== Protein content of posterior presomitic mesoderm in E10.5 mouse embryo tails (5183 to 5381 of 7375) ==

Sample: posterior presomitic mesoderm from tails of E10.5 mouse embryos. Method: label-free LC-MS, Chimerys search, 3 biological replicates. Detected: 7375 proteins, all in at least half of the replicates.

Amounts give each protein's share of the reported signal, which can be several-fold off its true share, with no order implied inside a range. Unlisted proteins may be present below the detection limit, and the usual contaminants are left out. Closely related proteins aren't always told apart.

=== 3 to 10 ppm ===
symbol	accession	protein_name
0610009B22Rik	Q8R3W2	MCG6979, isoform CRA_a
0610012G03Rik	A0A0J9YTR2	RIKEN cDNA 0610012G03 gene
1810009N02Rik	Q9D927	Uncharacterized protein
8030462N17Rik	Q0VAW6	RIKEN cDNA 8030462N17 gene
Abl2	F8VQH0	Tyrosine-protein kinase
Actr5	A0A0A0MQ89	Actin-related protein 5
Actr6	A0A0R4J009	Actin-related protein 6
Aebp2	Q9Z248	Zinc finger protein AEBP2
Aftph	Q80WT5	Aftiphilin
Agfg2	Q3U2K8	Arf-GAP domain and FG repeat-containing protein 2
Ano6	Q6P9J9	Anoctamin-6
Apex2	A2AFM4	DNA-(apurinic or apyrimidinic site) lyase
Apoa2	A7YL62	Apolipoprotein A-II
Arhgef17	Q80U35	Rho guanine nucleotide exchange factor 17
Arl6ip4	Q9JM93	ADP-ribosylation factor-like protein 6-interacting protein 4
Arl8a	Q8VEH3	ADP-ribosylation factor-like protein 8A
Atat1	Q8K341	Alpha-tubulin N-acetyltransferase 1
Atp6ap2	Q9CYN9	Renin receptor
Atxn3	Q546X9	Ataxin 3
B2m	P01887	Beta-2-microglobulin
Bche	Q03311	Cholinesterase
Bckdk	O55028	Branched-chain alpha-ketoacid dehydrogenase kinase
Blzf1	Q3TBM0	Putative uncharacterized protein
Bora	Q8BS90	Protein aurora borealis
Brd1	G5E8P1	Bromodomain-containing protein 1
Caap1	Q8VDY9	Caspase activity and apoptosis inhibitor 1
Camsap2	H7BX08	Calmodulin-regulated spectrin-associated protein 2
Cc2d1a	Q8K1A6	Coiled-coil and C2 domain-containing protein 1A
Ccdc102a	B2RTE5	Coiled-coil domain containing 102A
Ccnb2	P30276	G2/mitotic-specific cyclin-B2
Ccnl1	Q52KE7	Cyclin-L1
Cd109	A6MDD3	CD109 antigen
Cdc37l1	Q9CZP7	Hsp90 co-chaperone Cdc37-like 1
Cdk12	Q14AX6	Cyclin-dependent kinase 12
Cenpp	Q9CZ92	Centromere protein P
Cep164	Q5DU05	Centrosomal protein of 164 kDa
Cep78	Q6IRU7	Centrosomal protein of 78 kDa
Cer1	O55233	Cerberus
Chchd5	Q9CQP3	Coiled-coil-helix-coiled-coil-helix domain-containing protein 5
Chst7	Q9EP78	Carbohydrate sulfotransferase 7
Cir1	Q9DA19	Corepressor interacting with RBPJ 1
Clcc1	A2AEM2	Chloride channel CLIC-like 1, isoform CRA_a
Clk2	E9Q5Y1	Dual-specificity protein kinase CLK2
Cmtr2	Q8BWQ4	Cap-specific mRNA (nucleoside-2'-O-)-methyltransferase 2
Cnot6l	Q8VEG6	CCR4-NOT transcription complex subunit 6-like
Cobll1	B1AZ14	Cordon-bleu protein-like 1
Col15a1	O35206	Collagen alpha-1(XV) chain
Creld1	Q91XD7	Protein disulfide isomerase Creld1
Crip1	A0A0G2JEK2	Cysteine-rich protein 1
Dcp2	Q9CYC6	m7GpppN-mRNA hydrolase
Ddx55	Q6ZPL9	ATP-dependent RNA helicase DDX55
Dguok	Q9QX60	Deoxyguanosine kinase, mitochondrial
Dlk1	Q09163	Protein delta homolog 1
Dmgdh	Q5EBH4	Dimethylglycine dehydrogenase
Dnaaf2	Q8BPI1	Protein kintoun
Dnajc25	A2ALW5	DnaJ homolog subfamily C member 25
Dusp6	Q3UG02	Dual specificity protein phosphatase
Ece2	Q80Z60	Endothelin-converting enzyme 2
Ehbp1	Q69ZW3	EH domain-binding protein 1
Eif2ak2	Q03963	Interferon-induced, double-stranded RNA-activated protein kinase
Eif4ebp2	P70445	Eukaryotic translation initiation factor 4E-binding protein 2
Elavl2	B1AXZ5	ELAV-like protein
Elmod2	Q8BGF6	ELMO domain-containing protein 2
Eno2	Q3UJ20	Putative uncharacterized protein
Ercc1	P07903	DNA excision repair protein ERCC-1
Erg28	Q9ERY9	Ergosterol biosynthetic protein 28 homolog
Erlec1	Q9CWA6	Putative uncharacterized protein
Esrp2	Q8K0G8	Epithelial splicing regulatory protein 2
Exoc6b	A6H5Z3	Exocyst complex component 6B
Extl3	Q6P1H4	Exostoses (Multiple)-like 3
Fastkd2	Q922E6	FAST kinase domain-containing protein 2, mitochondrial
Fignl2	J3QK54	Fidgetin-like protein 2
Foxred1	Q3TQB2	FAD-dependent oxidoreductase domain-containing protein 1
Gan	F6TZU3	Gigaxonin
Golm2	Q6P2L7	Protein GOLM2
Golph3l	H3BJ07	Golgi phosphoprotein 3-like
Gpatch11	A0A0R4J215	G patch domain-containing protein 11
Gprc5c	I7HPW4	G protein-coupled receptor, family C, group 5, member C
GRK6	O70296	Protein-serine/threonine kinase
Gtf2h2	Q91YN8	General transcription factor II H, polypeptide 2, isoform CRA_a
H6pd	A2A7A7	GDH/6PGL endoplasmic bifunctional protein
Hdac4	Q6NZM9	Histone deacetylase 4
Hdhd3	Q9CYW4	Haloacid dehalogenase-like hydrolase domain-containing protein 3
Hdhd5	Q91WM2	Haloacid dehalogenase-like hydrolase domain-containing 5
Hectd4	E9Q2E4	HECT domain E3 ubiquitin protein ligase 4
Id1	Q6GTZ3	Idb1 protein
Ift25	Q9D6H2	Intraflagellar transport protein 25 homolog
Ift27	Q9D0P8	Intraflagellar transport protein 27 homolog
Ints15	Q8BGA7	Integrator complex subunit 15
Ipo13	Q8K0C1	Importin-13
Isca2	Q9DCB8	Iron-sulfur cluster assembly 2 homolog, mitochondrial
Itga1	Q3V3R4	Integrin alpha-1
Itga2b	B2RPR7	Integrin alpha 2b
Jarid2	Q62315	Protein Jumonji
Kirrel1	Q80W68	Kin of IRRE-like protein 1
L2hgdh	Q91YP0	L-2-hydroxyglutarate dehydrogenase, mitochondrial
L3mbtl3	Q8BLB7	Lethal(3)malignant brain tumor-like protein 3
Lactb	B2RWI2	Lactamase, beta
Lias	Q8CCZ4	Lipoyl synthase, mitochondrial
Lipa	Q3TEL5	Lipase
Lrrc20	Q8CI70	Leucine-rich repeat-containing protein 20
Lum	P51885	Lumican
Man2b2	O54782	Epididymis-specific alpha-mannosidase
Med18	Q9CZ82	Mediator of RNA polymerase II transcription subunit 18
Med28	Q920D3	Mediator of RNA polymerase II transcription subunit 28
Mettl9	Q9EPL4	Protein-L-histidine N-pros-methyltransferase
Mfsd10	Q9D2V8	Major facilitator superfamily domain-containing protein 10
mKIAA0531	Q8CHF1	Kinesin-like protein
mKIAA0770	Q6ZQ51	MKIAA0770 protein
Mms22l	B1AUR6	Protein MMS22-like
Mpg	Q04841	DNA-3-methyladenine glycosylase
Mpp7	G5E8S8	MAGUK p55 subfamily member 7
Mrpl18	Q9CQL5	Large ribosomal subunit protein uL18m
Mtif2	Q91YJ5	Translation initiation factor IF-2, mitochondrial
Mug1	P28665	Murinoglobulin-1
Mycn	P03966	N-myc proto-oncogene protein
Myo1e	E9Q634	Unconventional myosin-Ie
Mzt2	Q9CQ25	Mitotic-spindle organizing protein 2
Nav2	E9Q842	Neuron navigator 2
ND1	A0A075DCA9	NADH-ubiquinone oxidoreductase chain 1
ND4	A0A141CM24	NADH-ubiquinone oxidoreductase chain 4
ND5	A0A141CM51	NADH-ubiquinone oxidoreductase chain 5
Ndufb11	O09111	NADH dehydrogenase [ubiquinone] 1 beta subcomplex subunit 11, mitochondrial
Nfx1	B1AY10	Transcriptional repressor NF-X1
Nol12	Q8BG17	Nucleolar protein 12
Nr2c1	Q505F1	Nuclear receptor subfamily 2 group C member 1
Osbpl6	Q5DTM2	Oxysterol-binding protein
Ostf1	Q62422	Osteoclast-stimulating factor 1
P3h4	Q8C112	Putative uncharacterized protein
Pex3	Q8C6F0	Putative uncharacterized protein
Pfkp	Q8C605	ATP-dependent 6-phosphofructokinase
Pgghg	Q8BP56	Protein-glucosylgalactosylhydroxylysine glucosidase
Phf8	Q80TJ7	Histone lysine demethylase PHF8
Phkb	Q7TSH2	Phosphorylase b kinase regulatory subunit beta
Pigk	Q8BL63	GPI-anchor transamidase
Pigx	F7DFD7	Phosphatidylinositol-glycan biosynthesis class X protein
Pja1	O55176	E3 ubiquitin-protein ligase Praja-1
Plekha1	Q8BUL6	Pleckstrin homology domain-containing family A member 1
Plin2	P43883	Perilipin-2
Plvap	G3X924	Plasmalemma vesicle associated protein
Polr2k	Q8BFX0	DNA-directed RNA polymerases I, II, and III subunit RPABC4
Polr3h	Q3U7U0	Putative uncharacterized protein
Ppp2r3a	B2RXC8	3222402P14Rik protein
Ptprg	F8VQD7	Receptor-type tyrosine-protein phosphatase gamma
Q5XFZ0	Q5XFZ0	UPF0711 protein C18orf21 homolog
R3hcc1	E9PUE1	R3H and coiled-coil domain-containing protein 1
Rab31	Q3TXV4	Putative uncharacterized protein
Rabac1	Q9Z0S9	Prenylated Rab acceptor protein 1
Raet1d	Q9JI58	Retinoic acid early-inducible protein 1-delta
Ranbp6	Q8BIV3	Ran-binding protein 6
Rapgef1	Q3UHC1	CRK SH3-binding GNRP
Rassf2	Q8BMS9	Ras association domain-containing protein 2
Rbpms2	Q8VC52	RNA-binding protein with multiple splicing 2
Rc3h1	Q4VGL6	Roquin-1
Rchy1	Q9CR50	RING finger and CHY zinc finger domain-containing protein 1
Reln	Q60841	Reelin
Rnf130	Q8VEM1	E3 ubiquitin-protein ligase RNF130
Rnf181	Q9CY62	E3 ubiquitin-protein ligase RNF181
Rnpc3	Q3UZ01	RNA-binding region-containing protein 3
Samd1	D3YXK1	Sterile alpha motif domain-containing protein 1
Scara3	Q8C850	Scavenger receptor class A member 3
Sec14l2	Q99J08	SEC14-like protein 2
Sema4d	O09126	Semaphorin-4D
Senp8	A0A1L1SRH8	Sentrin-specific protease 8
Serpina6	Q06770	Corticosteroid-binding globulin
Serpinf1	P97298	Pigment epithelium-derived factor
Sirt6	P59941	NAD-dependent protein deacylase sirtuin-6
Slc44a1	A2AMH4	Choline transporter-like protein 1
Spryd7	Q3TFQ1	SPRY domain-containing protein 7
Stambp	Q3TGB1	Putative uncharacterized protein
Sufu	Q9Z0P7	Suppressor of fused homolog
Taf12	E9QNT5	Transcription initiation factor TFIID subunit 12
Tbc1d10b	Q8BHL3	TBC1 domain family member 10B
Tbc1d22a	Q8R5A6	TBC1 domain family member 22A
Tcf7l1	A1A549	Transcription factor 3
Ten1	Q9D7K2	CST complex subunit TEN1
Timmdc1	Q8BUY5	Complex I assembly factor TIMMDC1, mitochondrial
Tmem109	Q3UBX0	Voltage-gated monoatomic cation channel TMEM109
Tpgs1	B2RRP1	Gene trap ROSA b-geo 22
Trim35	A0A0R4J031	Tripartite motif-containing 35
Tsc22d3	Q9Z2S7	TSC22 domain family protein 3
Tstd2	Q3U269	Thiosulfate sulfurtransferase/rhodanese-like domain-containing protein 2
Txn2	P97493	Thioredoxin, mitochondrial
Txnrd3	Q99MD6	Thioredoxin reductase 3
Ube3d	Q8BX13	E3 ubiquitin-protein ligase E3D
Usb1	A0A0R4J0E0	U6 snRNA phosphodiesterase
Use1	E9Q496	Vesicle transport protein USE1
USF1	O09135	USF1 protein
Usp50	E9Q3B5	Putative ubiquitin carboxyl-terminal hydrolase 50
Wdr83	Q9DAJ4	WD repeat domain-containing protein 83
Wdr91	Q7TMQ7	WD repeat-containing protein 91
Xxylt1	Q3U4G3	Xyloside xylosyltransferase 1
Yipf4	Q8C407	Protein YIPF4
Zfp37	P17141	Zinc finger protein 37
Zfp384	Q6P3F1	Zfp384 protein
Zfp41	Q02526	Zinc finger protein 41
Zfp444	Q3TDV8	Zinc finger protein 444
Znhit2	Q569Y3	Zinc finger, HIT domain containing 2
Zswim6	Q80TB7	Zinc finger SWIM domain-containing protein 6